Title: CG6686 (CG6686, isoform B) in Drosophila melanogaster [Q9VKD8]

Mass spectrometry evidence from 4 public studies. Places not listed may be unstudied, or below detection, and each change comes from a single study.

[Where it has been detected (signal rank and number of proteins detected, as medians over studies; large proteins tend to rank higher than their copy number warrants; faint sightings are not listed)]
• S2R+ cells	#2000 of 4200 (1 study)
• head	#3600 of 5300 (1 study)

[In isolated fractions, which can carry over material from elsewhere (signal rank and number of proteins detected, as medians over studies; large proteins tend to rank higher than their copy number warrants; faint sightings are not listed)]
• embryo, nucleus	#630 of 3600 (1 study)

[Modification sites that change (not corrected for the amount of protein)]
• K599 SUMOylation (diGly remnant on lysine) (Q9VKD8): 6xHis-SUMO-TR pull-down vs wild-type control pull-down, in ovaries of adult Drosophila melanogaster, Ni-affinity purified and K-GG enriched: quantified only in His-SUMO (n=3)
• K636 SUMOylation (diGly remnant on lysine) (Q9VKD8): 6xHis-SUMO-TR pull-down vs wild-type control pull-down, in ovaries of adult Drosophila melanogaster, Ni-affinity purified and K-GG enriched: quantified only in His-SUMO (n=3)